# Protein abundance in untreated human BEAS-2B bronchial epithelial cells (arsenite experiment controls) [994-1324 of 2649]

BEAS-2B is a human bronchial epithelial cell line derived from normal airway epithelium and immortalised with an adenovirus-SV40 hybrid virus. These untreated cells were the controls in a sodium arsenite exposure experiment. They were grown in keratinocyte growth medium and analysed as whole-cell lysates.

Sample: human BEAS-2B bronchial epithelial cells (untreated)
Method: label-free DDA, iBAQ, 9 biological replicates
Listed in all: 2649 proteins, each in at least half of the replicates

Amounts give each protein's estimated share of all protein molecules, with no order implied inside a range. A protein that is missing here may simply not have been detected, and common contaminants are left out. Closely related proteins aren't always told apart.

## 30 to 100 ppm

ABCF1
ACADVL
ACO2
ADISSP
ADSS2
AHCYL1
AIMP1
ALDH18A1
ALDH1B1
ALG5
ANKLE2
ANPEP
ANXA4
AP1S1
AP2A1
AP3S1
ARL3
ARL8A
ARPC3
ARPC5L
ASS1
ATL3
ATP5MF-PTCD1
ATP6V0D1
ATP6V1E1
BAG6
BPNT2
BZW2
CADM3
CAP2
CCDC12
CCDC43
CCDC86
CD47
CDC5L
CDV3
CELF1
CHCHD3
CHMP1A
CHMP4A
CHORDC1
CIAO2B
CIRBP
CLPP
CMTM6
CNBP
CNPY3
COASY
COL1A1
COLGALT1
COPS4
COPS6
CPNE3
CPSF7
CPT1A
CRYZL1
CSDE1
CTNND1
CWC15
CYRIB
DBN1
DCLK1
DDAH1
DDAH2
DDRGK1
DDX1
DDX39A
DHRS7
DIABLO
DIAPH1
DNAJA2
DNAJB11
DNAJC7
DNAJC9
DRG1
DTYMK
DYNC1H1
DYNLL2
EBNA1BP2
EFHD2
EGFR
EIF3D
EIF3E
EIF3L
EIF4A2
EIF4B
EIF4G2
EIF4H
ELOB
EMG1
ENAH
ENDOD1
EPHX1
ERLIN1
ETHE1
EXOSC3
EXOSC6
EXOSC8
FAF2
FAM98B
FDPS
FDX1
FKBP10
FKBP8
FLOT1
FLOT2
FUBP3
GALK1
GALNT2
GBE1
GET3
GFUS
GGCT
GIPC1
GLG1
GLIPR2
GLRX5
GMPPB
GMPS
GNAI3
GNAS
GNL3
GNS
GPS1
GPX4
GSK3B
GSPT1/GSPT2
GSR
GSS
HADH
HADHA
HARS1
HEXB
HEXIM1
HGS
HIBADH
HLA-B
HMGN4
HMOX2
HNRNPH2
HSBP1
HSD17B4
HSDL2
HSP90AB4P
HYPK
IARS1
IDH3A
IGF2BP2
INF2
IPO7
ITGB6
JPT2
KPNA3
KPNA4
LAP3
LGALS3BP
LRRC47
LSM14B
LSM2
MAPRE2
MARS1
MAT2B
MBOAT7
MFAP1
MIX23
MLEC
MOB1A/MOB1B
MRPL11
MRPL45
MT1E
MTAP
MTDH
MYG1
MZT1
NAA10
NAGK
NAPRT
NDUFB5
NDUFV2
NELFE
NFIB
NHP2
NIFK
NME1
NNMT
NOLC1
NOP16
NOP2
NPEPPS
NSFL1C
NUCB2
NUDCD2
NUMA1
NUP43
NUP93
OTUB1
P4HA2
PAIP2
PAK2
PBDC1
PBK
PCYOX1
PCYT2
PDCD10
PDHA1
PDLIM2
PFDN1
PIGT
PLD3
PMPCB
PNP
POLDIP3
POLE3
PPIH
PPP1R7
PPP4C
PQBP1
PRCP
PRKACA
PRKAR2A
PRMT1
PRPF31
PSMB5
PSMB9
PSMD10
PSMD12
PSMD14
PSMD3
PSME3IP1
PSMG1
PTTG1IP
PUF60
PURB
PXN
PYGB
RAB13
RAB35
RAB8A
RAD23B
RAE1
RBM4/RBM4B
RCC2
REXO2
RO60
RPA2
RPE
RPRD1A
RRAS
RRAS2
RRM2
RSL1D1
RSU1
RTCB
RTN3
RTN4
SCAMP2
SCFD1
SCP2
SCRN1
SDHA
SEC61A1/SEC61A2
SELENOF
SEPTIN10
SEPTIN8
SERINC1
SF3B2
SHMT1
SKIC8
SMAP
SMC1A
SMC2
SMC4
SMN1
SMS
SNAP23
SNRPA1
SNW1
SNX2
SOAT1
SOD2
SPCS2
SPTLC1
SQOR
SRP72
SRPRB
SS18
STT3A
SUCLA2
SUGT1
SZRD1
TACO1
TAF15
TAPBP
TAX1BP3
TCEAL3/TCEAL6/TCEAL5
TFAM
THEM6
THUMPD1
TIMM50
TMED7
TMEM43
TOMM34
TOMM70
TOR1AIP1
TP53RK
TPD52
TPR
TRA2A
TRAP1
TTC4
TXLNA
UBA5
UCHL5
UGGT1
UGP2
USP5
VARS1
VASP
VBP1
VPS35
WARS1
WASF2
WDR5
WDR77
YBX3
YKT6
YTHDF2
ZMPSTE24
ZNF326
ZNF428
ZRANB2